# psme4b, Proteasome activator complex subunit 4B, Danio rerio

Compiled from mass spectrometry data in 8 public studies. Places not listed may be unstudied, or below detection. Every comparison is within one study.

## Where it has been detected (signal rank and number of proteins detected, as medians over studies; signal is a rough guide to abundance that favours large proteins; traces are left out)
retina [no. 290 of 1300 (1 study)]
sperm [no. 710 of 4700 (1 study)]
embryo [no. 1300 of 7700 (1 study)]
PAC2 cells [no. 2300 of 6400 (1 study)]
liver [no. 2900 of 5200 (1 study)]
ventricle [no. 2800 of 5000 (1 study)]
larva [no. 3300 of 6000 (1 study)]
atrium [no. 3300 of 5300 (1 study)]
larval trunk [no. 3600 of 5700 (1 study)]